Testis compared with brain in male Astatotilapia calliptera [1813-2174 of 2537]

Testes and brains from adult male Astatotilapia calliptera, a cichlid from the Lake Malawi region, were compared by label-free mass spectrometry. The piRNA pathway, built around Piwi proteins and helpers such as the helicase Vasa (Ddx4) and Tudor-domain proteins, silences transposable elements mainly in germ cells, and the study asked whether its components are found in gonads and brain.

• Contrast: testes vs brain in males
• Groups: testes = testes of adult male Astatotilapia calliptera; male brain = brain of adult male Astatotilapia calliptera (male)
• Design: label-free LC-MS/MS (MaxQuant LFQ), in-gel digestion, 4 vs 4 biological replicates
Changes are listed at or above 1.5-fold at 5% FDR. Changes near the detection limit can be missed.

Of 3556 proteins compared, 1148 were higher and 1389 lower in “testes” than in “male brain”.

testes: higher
• itgb2, integrin beta-2-like [ENSACLP00000036151.1]	2.4-fold
• yars2, tyrosyl-tRNA synthetase 2 [ENSACLP00000038955.1]	2.4-fold
• etf1a, eukaryotic translation terminat [ENSACLP00000015243.1]	2.4-fold
• nutf2, nuclear transport factor 2 [ENSACLP00000031216.1]	2.4-fold
• copb1, coatomer protein complex subuni [ENSACLP00000040099.1]	2.4-fold
• rps23, ribosomal protein S23 [ENSACLP00000014839.1]	2.4-fold
• rpl4, ribosomal protein L4 [ENSACLP00000022690.1]	2.4-fold
• psmb7, proteasome subunit beta type-7-l [ENSACLP00000023514.1]	2.4-fold
• dcaf8, DDB1 and CUL4 associated facto [ENSACLP00000014214.1]	2.4-fold
• jupa, junction plakoglobin-like [ENSACLP00000028127.1]	2.4-fold
• rps21, ribosomal protein S21 [ENSACLP00000012734.1]	2.4-fold
• TMX3, thioredoxin related transmembran [ENSACLP00000007574.1]	2.4-fold
• rpl15, ribosomal protein L15 [ENSACLP00000026253.1]	2.4-fold
• cnbpa, CCHC-type zinc finger, nucleic [ENSACLP00000010119.1]	2.4-fold
• GCA, grancalcin-like [ENSACLP00000037865.1]	2.4-fold
• sort1a, sortilin-like [ENSACLP00000009404.1]	2.4-fold
• plaa, phospholipase A2 activating prot [ENSACLP00000033455.1]	2.4-fold
• copg2, coatomer protein complex, sub [ENSACLP00000035980.1]	2.4-fold
• zgc:101765, uncharacterized oxidoreduc [ENSACLP00000031611.1]	2.4-fold
• RPL27A, ribosomal protein L27a [ENSACLP00000032852.1]	2.4-fold
• sec31a, SEC31 homolog A, COPII coat c [ENSACLP00000037388.1]	2.4-fold
• prpsap2, phosphoribosyl pyrophosphate [ENSACLP00000013185.1]	2.4-fold
• acads, acyl-CoA dehydrogenase short chai [ENSACLP00000011269.1]	2.3-fold
• ENSACLP00000023510.1	2.3-fold
• mlec, malectin [ENSACLP00000000542.1]	2.3-fold
• ERMP1, endoplasmic reticulum metallop [ENSACLP00000020162.1]	2.3-fold
• SEC61A1, protein transport protein Sec [ENSACLP00000035894.1]	2.3-fold
• tmem256, transmembrane protein 256 [ENSACLP00000027164.1]	2.3-fold
• st13, ST13 Hsp70 interacting protein [ENSACLP00000020766.1]	2.3-fold
• ENSACLP00000033298.1, elongation factor 1-alpha	2.3-fold
• ENSACLP00000015935.1	2.3-fold
• atic, 5-aminoimidazole-4-carboxamide r [ENSACLP00000031240.1]	2.3-fold
• ENSACLP00000012097.1, ubiquitin-like protein 4A	2.3-fold
• ENSACLP00000034886.1, elongation factor 2-like	2.3-fold
• bpifcl, lipopolysaccharide-binding p [ENSACLP00000031756.1]	2.3-fold
• ENSACLP00000006869.1	2.3-fold
• si:dkey-222f8.3, poly(U)-specific endo [ENSACLP00000010178.1]	2.3-fold
• rpl3, 60S ribosomal protein L3 [ENSACLP00000033274.1]	2.3-fold
• cad, CAD protein-like [ENSACLP00000003644.1]	2.3-fold
• eif4a1a, eukaryotic initiation factor 4A [ENSACLP00000019156.1]	2.3-fold
• gsta.2, glutathione S-transferase A2- [ENSACLP00000008780.1]	2.3-fold
• tekt4, tektin 4 [ENSACLP00000031775.1]	2.3-fold
• galk1, galactokinase 1 [ENSACLP00000003691.1]	2.3-fold
• nit2, nitrilase family member 2 [ENSACLP00000003200.1]	2.3-fold
• LACTB2, lactamase beta 2 [ENSACLP00000000866.1]	2.3-fold
• btf3l4, transcription factor BTF3 homol [ENSACLP00000010036.1]	2.3-fold
• sdsl, serine dehydratase-like [ENSACLP00000030304.1]	2.3-fold
• ppp6r3, protein phosphatase 6 regulato [ENSACLP00000023494.1]	2.3-fold
• mgst3b, microsomal glutathione S-transf [ENSACLP00000029479.1]	2.3-fold
• psmb5, proteasome subunit beta type-5 [ENSACLP00000030435.1]	2.3-fold
• rplp1, ribosomal protein lateral sta [ENSACLP00000018587.1]	2.3-fold
• rps28, ribosomal protein S28 [ENSACLP00000011788.1]	2.3-fold
• psmd10, proteasome 26S subunit, non-A [ENSACLP00000036986.1]	2.3-fold
• actl6a, actin like 6A [ENSACLP00000028828.1]	2.3-fold
• pabpc1a, poly(A) binding protein cytopl [ENSACLP00000013789.1]	2.3-fold
• rab24, RAB24, member RAS oncogene fa [ENSACLP00000023428.1]	2.3-fold
• rps15a, ribosomal protein S15a [ENSACLP00000025378.1]	2.2-fold
• lap3, leucine aminopeptidase 3 [ENSACLP00000039353.1]	2.2-fold
• snrpd1, small nuclear ribonucleoprote [ENSACLP00000025572.1]	2.2-fold
• naxe, NAD(P)HX epimerase [ENSACLP00000002681.1]	2.2-fold
• rpl9, ribosomal protein L9 [ENSACLP00000022756.1]	2.2-fold
• ENSACLP00000031188.1	2.2-fold
• nploc4, NPL4 homolog, ubiquitin recogni [ENSACLP00000030960.1]	2.2-fold
• hagh, hydroxyacylglutathione hydrolas [ENSACLP00000041513.1]	2.2-fold
• zmpste24, zinc metallopeptidase STE2 [ENSACLP00000024596.1]	2.2-fold
• sar1b, secretion associated Ras rela [ENSACLP00000021553.1]	2.2-fold
• UBA6, ubiquitin like modifier activati [ENSACLP00000020283.1]	2.2-fold
• anxa3b, annexin A3-like [ENSACLP00000031990.1]	2.2-fold
• psmd4b, 26S proteasome non-ATPase reg [ENSACLP00000026307.1]	2.2-fold
• thumpd3, THUMP domain containing 3 [ENSACLP00000034433.1]	2.2-fold
• cope, coatomer protein complex subunit [ENSACLP00000032113.1]	2.2-fold
• tmem53, transmembrane protein 53 [ENSACLP00000031602.1]	2.2-fold
• ncl, nucleolin [ENSACLP00000038574.1]	2.2-fold
• clpp, caseinolytic mitochondrial matr [ENSACLP00000006770.1]	2.2-fold
• rps3, ribosomal protein S3 [ENSACLP00000020299.1]	2.2-fold
• scrn3, secernin 3 [ENSACLP00000013846.1]	2.2-fold
• ppih, peptidylprolyl isomerase H [ENSACLP00000033426.1]	2.2-fold
• rpl21, ribosomal protein L21 [ENSACLP00000039189.1]	2.2-fold
• rps24, ribosomal protein S24 [ENSACLP00000019230.1]	2.2-fold
• ganab, glucosidase II alpha subunit [ENSACLP00000024007.1]	2.2-fold
• spcs3, signal peptidase complex subun [ENSACLP00000029075.1]	2.2-fold
• cyb5r3, NADH-cytochrome b5 reductase [ENSACLP00000025691.1]	2.2-fold
• gpx1b, glutathione peroxidase 1b [ENSACLP00000035656.1]	2.2-fold
• sugt1, SGT1 homolog, MIS12 kinetochor [ENSACLP00000024626.1]	2.2-fold
• zgc:77486, perilipin-3-like [ENSACLP00000032571.1]	2.2-fold
• ppm1ba, protein phosphatase, Mg2+/Mn2 [ENSACLP00000035284.1]	2.2-fold
• anp32b, acidic (leucine-rich) nuclear [ENSACLP00000033477.1]	2.2-fold
• zgc:171772, ribosomal protein L37a [ENSACLP00000026553.1]	2.2-fold
• sh3bgrl, SH3 domain binding glutamate [ENSACLP00000035425.1]	2.2-fold
• pdcd5, programmed cell death 5 [ENSACLP00000008682.1]	2.2-fold
• copa, coatomer protein complex subunit [ENSACLP00000007263.1]	2.2-fold
• rps26, ribosomal protein S26 [ENSACLP00000036906.1]	2.2-fold
• fntb, protein farnesyltransferase sub [ENSACLP00000038974.1]	2.2-fold
• psmb1, proteasome 20S subunit beta 1 [ENSACLP00000013253.1]	2.2-fold
• psmb2, proteasome 20S subunit beta 2 [ENSACLP00000007504.1]	2.2-fold
• eif6, eukaryotic translation initiation f [ENSACLP00000019525.1]	2.2-fold
• kctd12.2, BTB/POZ domain-containing p [ENSACLP00000036279.1]	2.2-fold
• ncln, nicalin [ENSACLP00000031940.1]	2.2-fold
• txndc12, thioredoxin domain containing [ENSACLP00000010011.1]	2.2-fold
• sf3a3, splicing factor 3a subunit 3 [ENSACLP00000026479.1]	2.2-fold
• thop1, thimet oligopeptidase-like [ENSACLP00000030158.1]	2.1-fold
• rpl23, ribosomal protein L23 [ENSACLP00000007620.1]	2.1-fold
• rps25, ribosomal protein S25 [ENSACLP00000002833.1]	2.1-fold
• SERPINB1, leukocyte elastase inhib [ENSACLP00000022149.1]	2.1-fold
• pgm3, phosphoglucomutase 3 [ENSACLP00000011708.1]	2.1-fold
• nif3l1, NGG1 interacting factor 3 lik [ENSACLP00000014388.1]	2.1-fold
• cbsa, cystathionine beta-synthase-li [ENSACLP00000036629.1]	2.1-fold
• ENSACLP00000024557.1, proteasome assembly chaperone 1	2.1-fold
• farsb, phenylalanyl-tRNA synthetase [ENSACLP00000020585.1]	2.1-fold
• fech, ferrochelatase [ENSACLP00000003211.1]	2.1-fold
• huwe1, HECT, UBA and WWE domain conta [ENSACLP00000006726.1]	2.1-fold
• efhd2, EF-hand domain family member D [ENSACLP00000004823.1]	2.1-fold
• ift74, intraflagellar transport 74 [ENSACLP00000006649.1]	2.1-fold
• slmapa, sarcolemma associated protein [ENSACLP00000013604.1]	2.1-fold
• ENSACLP00000034875.1, zyxin	2.1-fold
• si:dkey-159f12.2, si:dkey-159f12.2 [ENSACLP00000006383.1]	2.1-fold
• ppib, peptidylprolyl isomerase B [ENSACLP00000035979.1]	2.1-fold
• sf3a2, splicing factor 3a subunit 2 [ENSACLP00000003437.1]	2.1-fold
• snx3, sorting nexin 3 [ENSACLP00000030302.1]	2.1-fold
• ENSACLP00000000993.1, GTPase IMAP family member 4-like	2.1-fold
• rps16, ribosomal protein S16 [ENSACLP00000026419.1]	2.1-fold
• psma3, proteasome 20S subunit alpha 3 [ENSACLP00000008550.1]	2.1-fold
• get4, guided entry of tail-anchored p [ENSACLP00000027324.1]	2.1-fold
• vps13a, vacuolar protein sorting 13 [ENSACLP00000033209.1]	2.1-fold
• asah1b, N-acylsphingosine amidohydrol [ENSACLP00000040140.1]	2.1-fold
• TMEM106B, transmembrane protein 106B [ENSACLP00000009019.1]	2.1-fold
• pitrm1, pitrilysin metallopeptidase 1 [ENSACLP00000001522.1]	2.1-fold
• zcchc8, zinc finger CCHC-type contai [ENSACLP00000034762.1]	2.1-fold
• magoh, protein mago nashi homolog [ENSACLP00000040032.1]	2.1-fold
• cct3, chaperonin containing TCP1 sub [ENSACLP00000009640.1]	2.1-fold
• ppp6r2a, serine/threonine-protein phospha [ENSACLP00000018486.1]	2.1-fold
• GCDH, glutaryl-CoA dehydrogenase [ENSACLP00000002572.1]	2.1-fold
• gsr, glutathione-disulfide reductase [ENSACLP00000005371.1]	2.1-fold
• CDC37, cell division cycle 37 [ENSACLP00000027629.1]	2.1-fold
• iars2, isoleucine--tRNA ligase, mitoch [ENSACLP00000010208.1]	2.1-fold
• ranbp3b, RAN binding protein 3 [ENSACLP00000014704.1]	2-fold
• erlin1, ER lipid raft associated 1 [ENSACLP00000009272.1]	2-fold
• scfd1, sec1 family domain containing [ENSACLP00000025150.1]	2-fold
• rpl38, ribosomal protein L38 [ENSACLP00000039512.1]	2-fold
• cct5, chaperonin containing TCP1 subu [ENSACLP00000034409.1]	2-fold
• tpd52l2b, tpd52 like 2b [ENSACLP00000012966.1]	2-fold
• optn, optineurin [ENSACLP00000006660.1]	2-fold
• snrpd2, small nuclear ribonucleoprote [ENSACLP00000002556.1]	2-fold
• PSMA4, proteasome 20S subunit alpha 4 [ENSACLP00000018703.1]	2-fold
• eno1b, alpha-enolase-like [ENSACLP00000027033.1]	2-fold
• cct2, chaperonin containing TCP1 subu [ENSACLP00000016052.1]	2-fold
• clip1a, CAP-Gly domain containing li [ENSACLP00000034631.1]	2-fold
• sccpdha.1, saccharopine dehydrogenase [ENSACLP00000014356.1]	2-fold
• pacsin2, protein kinase C and casein [ENSACLP00000032147.1]	2-fold
• mblac1, metallo-beta-lactamase domain co [ENSACLP00000019191.1]	2-fold
• RPS20, ribosomal protein S20 [ENSACLP00000019499.1]	2-fold
• acadl, acyl-CoA dehydrogenase long ch [ENSACLP00000014282.1]	2-fold
• trip12, thyroid hormone receptor int [ENSACLP00000009580.1]	2-fold
• tm9sf5, transmembrane 9 superfamily m [ENSACLP00000000101.1]	2-fold
• rae1, ribonucleic acid export 1 [ENSACLP00000028801.1]	2-fold

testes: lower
• ndufa5, NADH:ubiquinone oxidoreductas [ENSACLP00000022078.1]	2.5-fold
• ppp2r1bb, serine/threonine-protein ph [ENSACLP00000027786.1]	2.5-fold
• UBE2O, ubiquitin conjugating enzyme E2 [ENSACLP00000005235.1]	2.4-fold
• eps15l1a, epidermal growth factor recep [ENSACLP00000029315.1]	2.4-fold
• pgam1b, phosphoglycerate mutase 1 [ENSACLP00000031373.1]	2.4-fold
• tomm70a, translocase of outer mitocho [ENSACLP00000002999.1]	2.4-fold
• cox4i1, cytochrome c oxidase subunit [ENSACLP00000009189.1]	2.4-fold
• fth1b, ferritin, heavy subunit-like [ENSACLP00000018231.1]	2.4-fold
• ppme1, protein phosphatase methylest [ENSACLP00000016799.1]	2.4-fold
• rheb, Ras homolog, mTORC1 binding [ENSACLP00000012662.1]	2.4-fold
• ppp1r21, protein phosphatase 1 regula [ENSACLP00000000645.1]	2.4-fold
• rmdn1, regulator of microtubule dynamics [ENSACLP00000019051.1]	2.4-fold
• lin7c, lin-7 homolog C, crumbs cell p [ENSACLP00000037713.1]	2.4-fold
• rmdn3, regulator of microtubule dyna [ENSACLP00000030415.1]	2.4-fold
• grk3, beta-adrenergic receptor kinase 2 [ENSACLP00000011233.1]	2.4-fold
• ENSACLP00000036531.1, cell division control protein 42 homolog	2.4-fold
• YWHAB, 14-3-3 protein beta/alpha-A [ENSACLP00000010491.1]	2.4-fold
• tufm, Tu translation elongation factor [ENSACLP00000010806.1]	2.4-fold
• ENSACLP00000002659.1, vitellogenin-2-like	2.4-fold
• C16orf70, chromosome 7 C16orf70 homolo [ENSACLP00000020353.1]	2.4-fold
• mapre3b, microtubule-associated prote [ENSACLP00000040744.1]	2.3-fold
• grhpra, glyoxylate reductase/hydroxypy [ENSACLP00000014001.1]	2.3-fold
• rabep1, rabaptin, RAB GTPase binding [ENSACLP00000034485.1]	2.3-fold
• plpbp, pyridoxal phosphate binding p [ENSACLP00000009248.1]	2.3-fold
• hprt1, hypoxanthine phosphoribosyltran [ENSACLP00000034302.1]	2.3-fold
• mcee, methylmalonyl-CoA epimerase [ENSACLP00000037650.1]	2.3-fold
• tlcd3bb, protein FAM57B-like [ENSACLP00000014507.1]	2.3-fold
• ndufb8, NADH:ubiquinone oxidoreductase [ENSACLP00000006972.1]	2.3-fold
• dlst, dihydrolipoyllysine-residue suc [ENSACLP00000036595.1]	2.3-fold
• sftpbb, prosaposin-like [ENSACLP00000036375.1]	2.3-fold
• lasp1, LIM and SH3 protein 1 [ENSACLP00000001181.1]	2.3-fold
• SLC12A6, solute carrier family 12 memb [ENSACLP00000034769.1]	2.3-fold
• smpdl3b, sphingomyelin phosphodiester [ENSACLP00000041245.1]	2.3-fold
• atp5mea, ATP synthase membrane subunit [ENSACLP00000028996.1]	2.3-fold
• stx16, syntaxin 16 [ENSACLP00000006812.1]	2.3-fold
• brox, BRO1 domain and CAAX motif cont [ENSACLP00000014046.1]	2.3-fold
• slc4a1a, solute carrier family 4 member [ENSACLP00000037771.1]	2.3-fold
• rab5ab, ras-related protein Rab-5A-l [ENSACLP00000010948.1]	2.3-fold
• eef2b, eukaryotic translation elonga [ENSACLP00000004559.1]	2.3-fold
• fto, FTO alpha-ketoglutarate dependen [ENSACLP00000024685.1]	2.3-fold
• ndufb3, NADH:ubiquinone oxidoreducta [ENSACLP00000026234.1]	2.3-fold
• dip2bb, disco-interacting protein 2 ho [ENSACLP00000001603.1]	2.3-fold
• ENSACLP00000038320.1	2.3-fold
• tp53i11b, tumor protein p53 inducible [ENSACLP00000011819.1]	2.3-fold
• ttc7b, tetratricopeptide repeat domai [ENSACLP00000036945.1]	2.3-fold
• ndufa6, NADH:ubiquinone oxidoreductase [ENSACLP00000024489.1]	2.3-fold
• ndufs5, NADH:ubiquinone oxidoreductase [ENSACLP00000031524.1]	2.3-fold
• zgc:101679, factor VIII intron 22 prot [ENSACLP00000014223.1]	2.3-fold
• cyc1, cytochrome c1, heme protein, mit [ENSACLP00000011921.1]	2.3-fold
• ndufc2, NADH dehydrogenase [ENSACLP00000034803.1]	2.3-fold
• hnrnpub, heterogeneous nuclear ribon [ENSACLP00000011943.1]	2.2-fold
• exoc1, exocyst complex component 1 [ENSACLP00000022899.1]	2.2-fold
• ENSACLP00000033564.1, phosphofurin acidic cluster sorting protein 2-lik	2.2-fold
• atp5pb, ATP synthase peripheral stalk [ENSACLP00000039211.1]	2.2-fold
• NDUFS1, NADH-ubiquinone oxidoreducta [ENSACLP00000003485.1]	2.2-fold
• marcksl1a, MARCKS-related protein-like [ENSACLP00000030088.1]	2.2-fold
• rtn3, reticulon-3-B-like [ENSACLP00000022306.1]	2.2-fold
• sdhc, succinate dehydrogenase complex s [ENSACLP00000005995.1]	2.2-fold
• pcxb, pyruvate carboxylase [ENSACLP00000032603.1]	2.2-fold
• hdlbpb, vigilin-like [ENSACLP00000009740.1]	2.2-fold
• ENSACLP00000005455.1, high mobility group protein B2-like	2.2-fold
• ENSACLP00000017600.1, serine/threonine-protein phosphatase PP1-beta c	2.2-fold
• RAC1, ras-related C3 botulinum toxin [ENSACLP00000041416.1]	2.2-fold
• ENSACLP00000031859.1, L-lactate dehydrogenase B chain	2.2-fold
• CDH2, cadherin 2 [ENSACLP00000032077.1]	2.2-fold
• armc1, armadillo repeat containing 1 [ENSACLP00000038693.1]	2.2-fold
• sult6b1, sulfotransferase family 6B [ENSACLP00000002990.1]	2.2-fold
• ENSACLP00000021176.1, 14-3-3 protein beta/alpha-A-like	2.2-fold
• ppm1aa, protein phosphatase, Mg2+/Mn [ENSACLP00000030040.1]	2.2-fold
• ndufa11, NADH:ubiquinone oxidoreduct [ENSACLP00000007604.1]	2.2-fold
• ENSACLP00000006116.1, ADP-ribosylation factor 1-like	2.2-fold
• uqcrb, ubiquinol-cytochrome c reduct [ENSACLP00000024230.1]	2.2-fold
• ENSACLP00000000223.1, myosin light polypeptide 6-like	2.2-fold
• prpf40a, PRP40 pre-mRNA processing fa [ENSACLP00000021511.1]	2.2-fold
• ndufb10, NADH:ubiquinone oxidoreductas [ENSACLP00000041523.1]	2.2-fold
• picalmb, phosphatidylinositol-bindin [ENSACLP00000014124.1]	2.2-fold
• SLC25A1, tricarboxylate transport pro [ENSACLP00000035484.1]	2.2-fold
• casp3a, caspase-3-like [ENSACLP00000039833.1]	2.2-fold
• ENSACLP00000001849.1, mitochondrial amidoxime-reducing component 1-lik	2.2-fold
• ndufa7, NADH:ubiquinone oxidoreductas [ENSACLP00000036572.1]	2.2-fold
• samm50l, SAMM50 sorting and assembly m [ENSACLP00000020776.1]	2.2-fold
• prkar1b, protein kinase cAMP-dependent [ENSACLP00000041196.1]	2.2-fold
• exoc2, exocyst complex component 2 [ENSACLP00000035503.1]	2.2-fold
• ENSACLP00000016790.1, ras-related protein Rap-1b	2.1-fold
• ndufv1, NADH dehydrogenase [ENSACLP00000015155.1]	2.1-fold
• got2b, glutamic-oxaloacetic transamina [ENSACLP00000007000.1]	2.1-fold
• ENSACLP00000023507.1, cytochrome c oxidase subunit 7B, mitochondrial-l	2.1-fold
• ptp4a2a, protein tyrosine phosphatase t [ENSACLP00000030131.1]	2.1-fold
• rabgap1, RAB GTPase activating protei [ENSACLP00000034142.1]	2.1-fold
• enoph1, enolase-phosphatase E1-lik [ENSACLP00000039275.1]	2.1-fold
• c3b.2, complement component c3b, tande [ENSACLP00000016006.1]	2.1-fold
• cpsf6, cleavage and polyadenylation s [ENSACLP00000038998.1]	2.1-fold
• csnk2a4, casein kinase II subunit alph [ENSACLP00000039359.1]	2.1-fold
• dnah7, dynein axonemal heavy chain 7 [ENSACLP00000007108.1]	2.1-fold
• arl8a, ADP-ribosylation factor-like pr [ENSACLP00000017537.1]	2.1-fold
• ATP5F1B, ATP synthase subunit beta, m [ENSACLP00000016517.1]	2.1-fold
• zgc:154075, uncharacterized LOC11301 [ENSACLP00000033354.1]	2.1-fold
• ENSACLP00000017337.1, FUN14 domain-containing protein 1-like	2.1-fold
• asrgl1, asparaginase and isoaspartyl pe [ENSACLP00000021644.1]	2.1-fold
• rab21, RAB21, member RAS oncogene fa [ENSACLP00000015886.1]	2.1-fold
• ola1, obg-like ATPase 1 [ENSACLP00000016254.1]	2.1-fold
• itsn1, intersectin 1 (SH3 domain prot [ENSACLP00000000836.1]	2.1-fold
• si:dkey-167k11.5, coiled-coil domain c [ENSACLP00000024062.1]	2.1-fold
• tomm40, translocase of outer mitochon [ENSACLP00000041023.1]	2.1-fold
• vps16, VPS16 core subunit of CORVET a [ENSACLP00000008006.1]	2.1-fold
• ndufv2, NADH:ubiquinone oxidoreductas [ENSACLP00000012044.1]	2.1-fold
• ENSACLP00000022982.1, 14-3-3 protein epsilon-like	2.1-fold
• rab4b, RAB4B, member RAS oncogene fam [ENSACLP00000025848.1]	2.1-fold
• mdh2, malate dehydrogenase 2, NAD (mi [ENSACLP00000028847.1]	2.1-fold
• aadat, aminoadipate aminotransferase [ENSACLP00000020393.1]	2.1-fold
• ogal, protein O-GlcNAcase-like [ENSACLP00000028742.1]	2.1-fold
• afg3l2, AFG3 like matrix AAA peptidase s [ENSACLP00000024163.1]	2.1-fold
• rabggtb, Rab geranylgeranyltransferase [ENSACLP00000009282.1]	2.1-fold
• cdipt, CDP-diacylglycerol--inositol 3-p [ENSACLP00000025463.1]	2.1-fold
• ARMC6, armadillo repeat containing 6 [ENSACLP00000002926.1]	2.1-fold
• ndufb6, NADH:ubiquinone oxidoreductase [ENSACLP00000031278.1]	2.1-fold
• ndufa2, NADH:ubiquinone oxidoreductas [ENSACLP00000002618.1]	2.1-fold
• lrpprc, leucine-rich pentatricopepti [ENSACLP00000035182.1]	2.1-fold
• aco2, aconitase 2 [ENSACLP00000028324.1]	2-fold
• rab5b, RAB5B, member RAS oncogene fam [ENSACLP00000035455.1]	2-fold
• fh, fumarate hydratase [ENSACLP00000002706.1]	2-fold
• cox5aa, cytochrome c oxidase subunit 5 [ENSACLP00000010496.1]	2-fold
• tmem11, transmembrane protein 11 [ENSACLP00000010874.1]	2-fold
• gsk3aa, glycogen synthase kinase-3 beta [ENSACLP00000031037.1]	2-fold
• oxsr1a, serine/threonine-protein kin [ENSACLP00000027973.1]	2-fold
• stam, signal transducing adaptor mol [ENSACLP00000019334.1]	2-fold
• adprh, ADP-ribosylarginine hydrolase [ENSACLP00000014625.1]	2-fold
• cfl1, cofilin 1 [ENSACLP00000027053.1]	2-fold
• csnk2a1, casein kinase II subunit alp [ENSACLP00000001755.1]	2-fold
• rras2, RAS related 2 [ENSACLP00000040133.1]	2-fold
• adkb, adenosine kinase [ENSACLP00000010578.1]	2-fold
• safb, scaffold attachment factor B [ENSACLP00000002880.1]	2-fold
• vat1l, vesicle amine transport 1 like [ENSACLP00000001933.1]	2-fold
• rock1, Rho associated coiled-coil con [ENSACLP00000024477.1]	2-fold
• hnrpkl, heterogeneous nuclear ribonuc [ENSACLP00000002210.1]	2-fold
• ALDH9A1, aldehyde dehydrogenase fami [ENSACLP00000039974.1]	2-fold
• cbl, Cbl proto-oncogene [ENSACLP00000031967.1]	2-fold
• plxnb2a, plexin b2a [ENSACLP00000020066.1]	2-fold
• ENSACLP00000010476.1	2-fold
• cmtm7, CKLF-like MARVEL transmembran [ENSACLP00000020116.1]	2-fold
• ENSACLP00000016344.1	2-fold
• march5, membrane associated ring-CH-typ [ENSACLP00000027508.1]	2-fold
• ppp1caa, serine/threonine-protein phosp [ENSACLP00000035388.1]	2-fold
• crk, adapter molecule crk-like [ENSACLP00000023044.1]	2-fold
• mtpn, myotrophin [ENSACLP00000028137.1]	2-fold
• PFN2, profilin-2-like [ENSACLP00000016718.1]	2-fold
• ENSACLP00000033424.1, kinesin light chain 1-like	2-fold
• padi2, protein-arginine deiminase type- [ENSACLP00000001607.1]	2-fold
• ENSACLP00000039250.1, ubiquitin-conjugating enzyme E2 variant 1	2-fold
• kpna4, karyopherin subunit alpha 4 [ENSACLP00000022628.1]	2-fold
• abcb7, ATP binding cassette subfamily [ENSACLP00000008844.1]	1.9-fold
• ENSACLP00000027689.1	1.9-fold
• cbx5, chromobox 5 [ENSACLP00000010134.1]	1.9-fold
• si:dkey-28b4.8, sarcoplasmic/endoplas [ENSACLP00000026787.1]	1.9-fold

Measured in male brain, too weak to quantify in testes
• sgip1b, SH3GL interacting endocytic [ENSACLP00000018490.1]	4/4 replicates
• phkg2, phosphorylase kinase catalytic [ENSACLP00000018241.1]	4/4 replicates
• dnajc27, DnaJ heat shock protein fam [ENSACLP00000005974.1]	4/4 replicates
• gpr158b, probable G-protein coupled [ENSACLP00000023273.1]	4/4 replicates
• ENSACLP00000031003.1, cytohesin 2	4/4 replicates
• atad1b, ATPase family AAA domain containin [ENSACLP00000024066.1]	4/4 replicates
• tmem132e, transmembrane protein 132E [ENSACLP00000035325.1]	4/4 replicates
• aplp1, amyloid beta precursor like p [ENSACLP00000000706.1]	4/4 replicates
• stk24b, serine/threonine kinase 24 [ENSACLP00000037437.1]	4/4 replicates
• pcdh10a, protocadherin-10-like [ENSACLP00000019845.1]	4/4 replicates
• myo10l1, myosin X, like 1 [ENSACLP00000016898.1]	4/4 replicates
• agap2, arf-GAP with GTPase, ANK repeat [ENSACLP00000023531.1]	4/4 replicates
• phka2, phosphorylase kinase regulatory [ENSACLP00000029377.1]	4/4 replicates
• FRMD4A, FERM domain containing 4A [ENSACLP00000037556.1]	4/4 replicates
• RELN, reelin [ENSACLP00000008206.1]	4/4 replicates
• brsk2b, serine/threonine-protein kinase [ENSACLP00000005309.1]	4/4 replicates
• kctd12.1, potassium channel tetramer [ENSACLP00000039818.1]	4/4 replicates
• NTNG2, netrin G2 [ENSACLP00000041387.1]	4/4 replicates
• si:dkey-224e22.2, beta-galactosidase- [ENSACLP00000000597.1]	4/4 replicates
• PLPP1, phospholipid phosphatase 1 [ENSACLP00000003578.1]	4/4 replicates
• CEP170B, centrosomal protein of 170 k [ENSACLP00000023698.1]	4/4 replicates
• si:ch73-389b16.2, KIAA1107 ortholog [ENSACLP00000039109.1]	4/4 replicates
• epha4l, EPH receptor A4 [ENSACLP00000020274.1]	4/4 replicates
• uhrf1bp1l, UHRF1 binding protein 1 li [ENSACLP00000032490.1]	4/4 replicates
• csnk2a2a, casein kinase II subunit alph [ENSACLP00000008183.1]	4/4 replicates
• lingo1b, leucine-rich repeat and immuno [ENSACLP00000017203.1]	4/4 replicates
• agk, acylglycerol kinase [ENSACLP00000012233.1]	4/4 replicates
• lrfn5b, leucine-rich repeat and fibron [ENSACLP00000039557.1]	4/4 replicates
• ENSACLP00000015109.1	4/4 replicates
• rbfox2, RNA binding protein fox-1 homo [ENSACLP00000014287.1]	4/4 replicates
• clmn, interaptin-like [ENSACLP00000011558.1]	4/4 replicates
• TENM2, teneurin transmembrane protein [ENSACLP00000000581.1]	4/4 replicates
• ENSACLP00000006326.1, rho family-interacting cell polarization regulat	4/4 replicates
• tbc1d8b, TBC1 domain family member 8B [ENSACLP00000010510.1]	4/4 replicates
• elfn1b, protein ELFN1-like [ENSACLP00000006785.1]	4/4 replicates
• ugt8, UDP glycosyltransferase 8 [ENSACLP00000026242.1]	4/4 replicates
• wdr26a, WD repeat-containing protein 26 [ENSACLP00000008537.1]	4/4 replicates
• si:ch211-120g10.1, butyrophilin subfam [ENSACLP00000011750.1]	4/4 replicates
• ctnnd2a, catenin delta-2-like [ENSACLP00000030535.1]	4/4 replicates
• si:ch211-103n10.5 [ENSACLP00000024965.1]	4/4 replicates
• rhot1a, mitochondrial Rho GTPase 1-A [ENSACLP00000001720.1]	4/4 replicates
• DMWD, DM1 locus, WD repeat containing [ENSACLP00000025358.1]	4/4 replicates
• pi4kab, phosphatidylinositol 4-kinas [ENSACLP00000015088.1]	4/4 replicates
• OSBPL1A, oxysterol binding protein li [ENSACLP00000032669.1]	4/4 replicates
• ENSACLP00000007112.1	4/4 replicates
• snx24, sorting nexin 24 [ENSACLP00000026886.1]	4/4 replicates
• KCTD15, BTB/POZ domain-containing pro [ENSACLP00000026852.1]	4/4 replicates
• KIRREL3, kirre like nephrin family ad [ENSACLP00000001656.1]	4/4 replicates
• nedd4l, NEDD4 like E3 ubiquitin prote [ENSACLP00000007395.1]	4/4 replicates
• fbxo21, F-box protein 21 [ENSACLP00000033735.1]	4/4 replicates
• brinp2, BMP/retinoic acid inducible [ENSACLP00000005880.1]	4/4 replicates
• TMEM63B, CSC1-like protein 2 [ENSACLP00000005196.1]	4/4 replicates
• amer2, APC membrane recruitment protei [ENSACLP00000030803.1]	4/4 replicates